== ubl5 Ubiquitin-like protein 5, Danio rerio ==

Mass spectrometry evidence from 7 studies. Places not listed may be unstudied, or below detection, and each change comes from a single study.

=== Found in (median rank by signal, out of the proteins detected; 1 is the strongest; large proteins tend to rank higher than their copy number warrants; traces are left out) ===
• endothelial cells: rank 630 of 2000 (1 study)
• retina: rank 570 of 1300 (1 study)
• embryo: rank 1600 of 5700 (2 studies, 1500 to 1700)
• PAC2 cells: rank 2200 of 6400 (1 study)
• liver: rank 2300 of 5200 (1 study)
• larval trunk: rank 3700 of 5700 (1 study)

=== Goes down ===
• day 28 (late stationary phase) vs day 4 (early exponential phase) — zebrafish PAC2 embryonic cell line cultured cells — 2.6× (n=3)
• day 18 (early stationary phase) vs day 7 (mid-exponential phase) — zebrafish PAC2 embryonic cell line cultured cells — 2.6× (n=3)